**Kelch-like protein 42 (KLHL42), Homo sapiens**

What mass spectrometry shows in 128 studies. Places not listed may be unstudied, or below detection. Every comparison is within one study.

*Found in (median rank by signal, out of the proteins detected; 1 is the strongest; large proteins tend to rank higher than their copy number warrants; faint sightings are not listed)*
  iPSC-derived dopaminergic neurons  rank 1200 of 8800 (1 study)
  1321N1 cells  rank 1400 of 11000 (1 study)
  Flp-In 293 cells  rank 1400 of 7700 (1 study)
  RH36 cells  rank 1600 of 4300 (1 study)
  SK-N-BE(2) cells  rank 2000 of 6000 (1 study)
  pancreatic islets  rank 2300 of 6900 (1 study)
  RCC4 cells  rank 2500 of 6300 (1 study)
  thoracic aorta  rank 2800 of 6800 (1 study)
  brain organoids (Homo sapiens with Oropouche virus)  rank 2500 of 5200 (1 study)
  DKFZ-BT40 cells  rank 3000 of 5600 (1 study)
  cerebral organoids  rank 3200 of 6100 (1 study)
  PSN1 cells  rank 3900 of 8900 (1 study)
  HAP1 cells  rank 3900 of 8500 (2 studies, 1900 to 5900)
  iPSC-derived neurons  rank 3500 of 6900 (5 studies, 850 to 4200)
  brain  rank 3400 of 6300 (1 study)
  LNCaP cells  rank 3700 of 7400 (2 studies, 3500 to 3900)
  medulloblastoma  rank 3900 of 8200 (1 study)
  bone marrow mesenchymal stem cells  rank 2800 of 4000 (1 study)
  hTERT RPE-1 cells  rank 3900 of 7800 (2 studies, 3000 to 4700)
  medulloblastoma tumor  rank 4000 of 8300 (1 study)
  induced neurons  rank 3900 of 7600 (3 studies, 3500 to 4000)
  HT-29 cells  rank 4100 of 8600 (2 studies, 1900 to 6400)
  lung microvascular endothelial cells  rank 3000 of 4600 (1 study)
  Ewing sarcoma cells  rank 3900 of 7300 (1 study)
  RD cells  rank 4000 of 7700 (2 studies, 1400 to 6600)
  dentate gyrus  rank 3300 of 4900 (1 study)
  iPSC-derived cortical neurons  rank 3400 of 5500 (2 studies, 2800 to 4100)
  articular chondrocytes  rank 4000 of 7200 (1 study)
  germinal vesicle oocytes  rank 3700 of 6000 (1 study)
  SaOS-2 cells  rank 4000 of 7000 (1 study)
  DKFZ-BT66 cells  rank 3600 of 5700 (1 study)
  choroid plexus organoids  rank 3900 of 6300 (1 study)
  synovial fibroblasts  rank 3800 of 6000 (1 study)
  H1299 cells  rank 4300 of 7500 (2 studies, 3900 to 4700)
  HCT-15 cells  rank 3700 of 5400 (1 study)
  SUM159PT cells  rank 4000 of 6400 (1 study)
  iPSC-derived cardiomyocytes  rank 5300 of 11000 (1 study)
  Huh7 cells  rank 5300 of 11000 (1 study)
  HEK293 Flp-In cells  rank 4700 of 8400 (1 study)
  MIA PaCa-2 cells  rank 4300 of 7000 (1 study)
  A375 cells  rank 4600 of 8000 (3 studies, 2300 to 5600)
  U2OS cells  rank 4900 of 8700 (3 studies, 4300 to 6500)
  hESC-derived organoids  rank 4400 of 7200 (1 study)
  WM239A cells  rank 4400 of 7100 (1 study)
  dermal fibroblasts  rank 4500 of 7100 (2 studies, 3300 to 5700)
  iPSC-derived endothelial cells  rank 4300 of 6700 (1 study)
  HEK293 cells  rank 4600 of 7400 (8 studies, middle half 3700 to 5400)
  VCaP cells  rank 4500 of 7100 (1 study)
  induced pluripotent stem cells  rank 5000 of 8700 (2 studies, 3700 to 6300)
  prefrontal cortex  rank 5000 of 8500 (1 study)
  iPSC-derived midbrain progenitor cells  rank 4400 of 6700 (1 study)
  PC-3 cells  rank 4600 of 7200 (4 studies, 4100 to 5700)
  IMR-90 cells  rank 4700 of 7500 (1 study)
  SW480 cells  rank 4800 of 7900 (3 studies, 3900 to 5900)
  patient-derived tumoroids  rank 4500 of 6600 (1 study)
  giant cell tumor of bone cells  rank 4700 of 7000 (1 study)
  QBI-293 cells  rank 4700 of 7000 (1 study)
  THP-1 cells  rank 4700 of 7100 (1 study)
  glioma stem cells  rank 4700 of 7000 (1 study)
  SK-MEL-28 cells  rank 5900 of 11000 (1 study)
  SW620 cells  rank 5100 of 7900 (1 study)
  SH-SY5Y cells  rank 5300 of 8400 (5 studies, 2400 to 6600)
  skin fibroblasts  rank 4900 of 7300 (2 studies, 3900 to 6000)
  kidney tubular epithelial cells  rank 5600 of 9200 (1 study)
  trophectoderm-like cells  rank 5400 of 8600 (1 study)
  lentoid bodies  rank 5500 of 8700 (1 study)
  BE(2)-C cells  rank 5100 of 7400 (1 study)
  T-REx-293 cells  rank 5600 of 8900 (1 study)
  A549 cells (Homo sapiens with Influenza A virus)  rank 5600 of 8800 (2 studies, 5100 to 6000)
  BLM cells  rank 5200 of 7700 (1 study)
  A549 cells  rank 5600 of 8700 (4 studies, 4100 to 6500)
  HCT116 cells  rank 5600 of 8800 (4 studies, 5500 to 6000)
  HEK293T cells  rank 5600 of 8500 (4 studies, 4000 to 6600)
  iPSC-derived neural cells  rank 5500 of 8300 (1 study)
  HT-1080 cells  rank 5500 of 8200 (1 study)
  LS180 cells  rank 6700 of 11000 (1 study)
  HaCaT cells  rank 6200 of 9000 (2 studies, 5900 to 6600)
  MDA-MB-468 cells  rank 6900 of 11000 (1 study)
  lymphoma cell lines  rank 6400 of 9100 (1 study)
  prostate cancer cells  rank 6600 of 9600 (1 study)
  NCI-H660 cells  rank 6600 of 9500 (1 study)
  colorectal tumor  rank 6800 of 10000 (1 study)
  Merkel cell carcinoma xenograft tumor (Homo sapiens with Mus musculus)  rank 7100 of 11000 (1 study)

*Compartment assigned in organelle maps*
  cytosol  U2OS cells, NCI-H2009 cells, HEK293 cells, iNeurons
  cytosol, including cytoskeleton  NCI-H322 cells

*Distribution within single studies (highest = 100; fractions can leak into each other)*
  BT-20 cells 100, HCC38 cells 68, T47D cells 66, CAL-51 cells 65, down to MDA-MB-157 cells 52

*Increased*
  covalent PIN1 inhibitor CL41 vs DMSO, in cultured human cells: 1.6× (n=2)
  covalent PIN1 inhibitor CL71 vs DMSO, in cultured human cells: 1.5× (n=2)
  MLN4924 (2 µM, 24 h) vs DMSO, in human HEK293T cells: 1.6× (n=3)
  MG132 (from 2 h after infection) vs no MG132, in vaccinia virus infection at 12 h, in human HFFF-TERT fibroblasts: 1.3× (n=3)
  Ngn2-induced neurons (18 days) vs hiPSCs, in human hiPSC-derived Ngn2-induced neurons vs human hiPSCs: 5.8× (n=2)
  day 1 vs day 0 of neuronal differentiation, in H9 human embryonic stem cells differentiating into induced neurons by NGN2 induction: 1.3× (n=2)
  day 2 vs day 0 of neuronal differentiation, in H9 human embryonic stem cells differentiating into induced neurons by NGN2 induction: 1.7× (n=2)
  day 4 vs day 0 of neuronal differentiation, in H9 human embryonic stem cells differentiating into induced neurons by NGN2 induction: 2.7× (n=2)
  day 6 vs day 0 of neuronal differentiation, in H9 human embryonic stem cells differentiating into induced neurons by NGN2 induction: 2.8× (n=2); this study has 3 more such comparisons
  day 7 of neuronal induction vs undifferentiated iPSCs, in human iPSC-derived cells carrying doxycycline-inducible NGN2, cultured feeder-free: 5.9× (n=3)
  day 14 of neuronal induction vs undifferentiated iPSCs, in human iPSC-derived cells carrying doxycycline-inducible NGN2, cultured feeder-free: 5.1× (n=3)
  iPSC-derived endothelial cells (day 21) vs undifferentiated iPSCs, in human iPSC-derived endothelial cells vs human induced pluripotent stem cells: 2.8× (n=3)
  day 3 of neuronal differentiation vs undifferentiated iPSCs, in human KOLF2.1J iPSCs differentiated into neurons in culture: 3× (n=5)
  day 7 of neuronal differentiation vs undifferentiated iPSCs, in human KOLF2.1J iPSCs differentiated into neurons in culture: 3.7× (n=5)
  day 10 of neuronal differentiation vs undifferentiated iPSCs, in human KOLF2.1J iPSCs differentiated into neurons in culture: 5.2× (n=5)
  day 14 of neuronal differentiation vs undifferentiated iPSCs, in human KOLF2.1J iPSCs differentiated into neurons in culture: 5.9× (n=5); this study has 2 more such comparisons
  day 15 of differentiation vs day 0, wild type, in human LUHMES cells differentiated towards neurons in culture: 2.3× (n=3)
  PC3 prostate cancer cells vs benign RWPE-1 cells, both in MEM, in human PC3 prostate cancer cells vs human RWPE-1 benign prostate epithelial cells: 2.5× (n=3)
  day 8 vs day 0 of neuronal induction, 2D culture, in human ReNcell neural stem cells differentiated into neurons: 1.5× (n=2)
  day 18 vs day 0 of neuronal induction, 2D culture, in human ReNcell neural stem cells differentiated into neurons: 1.7× (n=2)
  differentiated vs undifferentiated, wild type, in human SH-SY5Y neuroblastoma cells: 2.6× (n=3)
  VZV infection (22 h) vs uninfected, in human SK-N-BE2 neuroblastoma cells: quantified only in VZV 22 h (n=4)
  temozolomide for 6 days vs untreated, in human U251 glioblastoma cells under continuous temozolomide treatment: 1.7× (n=5)

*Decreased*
  6 Gy irradiation (48 h) vs untreated, in PBRM1 knockout cells, in human 1BR3-hTERT immortalized fibroblasts: 2.1× (n=2)
  Torin plus ATR inhibitor vs Torin alone, in cultured human cells (FamC set): 1.4× (n=4)
  HSV-1 infection 72 h vs 0 h, in human gingival fibroblasts cultured in vitro: 1.6× (n=3)
  5 µM FRB56 vs untreated, in patient-derived GNS166 glioma stem cells cultured as adherent neural stem cell cultures: 1.7× (n=4)
  BRG1 knockout after 8 months vs early time point, in human HCT116 colorectal cancer cells: 1.4× (n=2)
  auxin-induced UPF1 depletion (24 h) vs DMSO, in human HCT116 cells with auxin-inducible degron-tagged UPF1: 1.5× (n=4)
  NDUFA8 knockout vs wild type, in human HEK293T cells: 2.5× (n=3)
  acetaminophen vs DMSO vehicle, in human HepG2 hepatoma cells: 2.5× (n=3)
  diclofenac vs DMSO vehicle, in human HepG2 hepatoma cells: 2.3× (n=3)
  PHD2 and GSTP1 double knockout vs control, in human HT29 colorectal cancer cells: 1.5× (n=3)
  DMAG-17 (3 days) vs untreated, in proliferative early-passage human IMR90 lung fibroblasts: 3.8× (n=3)
  day 7 of differentiation vs day 0 iPSCs, in human Ff-I01 iPSCs differentiated into hepatocyte-like cells in 2D culture: 1.5× (n=3)
  day 17 of differentiation vs day 0 iPSCs, in human Ff-I01 iPSCs differentiated into hepatocyte-like cells in 2D culture: 3.6× (n=2)
  day 21 of differentiation vs day 0 iPSCs, in human Ff-I01 iPSCs differentiated into hepatocyte-like cells in 2D culture: 2.8× (n=3)
  tamoxifen-resistant (TAMR) vs parental, both serum-starved and unstimulated, in human MCF7 breast cancer cells: quantified only in parental 0 min (n=3)
  WEHI-092 (10 µM, 24 h) vs DMSO, in human MDA-MB-231 breast cancer cells: 1.7× (n=5)
  WEHI-092 (6 h) vs DMSO, in human MDA-MB-231 breast cancer cells: 1.9× (n=5)
  WEHI-092 (24 h) vs DMSO, in human MDA-MB-231 breast cancer cells: 1.7× (n=5)
  FT709 (10 µM, 24 h) vs DMSO, in human MiaPaCa-2 pancreatic cancer cells: 1.6× (n=6)
  E14 (1 µM, 18 h) vs DMSO, in human MM.1S multiple myeloma cells: 2.7× (n=4)
  IFN-γ (48 h) vs no IFN-γ, both with negative control siRNA, in human NCI-H1944 lung adenocarcinoma cells: 1.3× (n=3)
  PRLX-93936 (500 nM, 10 h) vs DMSO, in human PANC-1 pancreatic cancer cells: 1.5× (n=3)
  compound T (48 h) vs DMSO, in human PC3 cells: 1.5× (n=3)
  retinoic acid in 10% FBS for 6 days vs undifferentiated, in human SH-SY5Y neuroblastoma cells: 2× (n=3)
  retinoic acid then retinoic acid plus TPA in 10% FBS for 6 days vs undifferentiated, in human SH-SY5Y neuroblastoma cells: 2.4× (n=3)
  differentiation for 10 days vs undifferentiated, wild type, in human SH-SY5Y neuroblastoma cells: 1.7× (n=3)
  40 nM bis-HTE-dd-cGAMP for 18 h vs untreated, in human THP-1 monocytic cells: 1.7× (n=4)
  MVA infection (12 h) vs mock-infected (12 h), in PMA-differentiated human THP-1 macrophages: 1.9× (n=2)
  MVA infection with cytosine arabinoside (12 h) vs mock-infected (12 h), in PMA-differentiated human THP-1 macrophages: 1.8× (n=2)

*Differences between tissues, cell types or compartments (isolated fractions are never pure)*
  islets vs exocrine tissue, non-pregnant, in Homo sapiens: 3.3× higher (n=6)

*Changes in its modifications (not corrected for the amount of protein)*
  S171 phosphorylation (Q9P2K6): 10% serum (10 min) vs untreated, in human cardiac myocytes (HCM) in culture: 1.7× lower (n=4)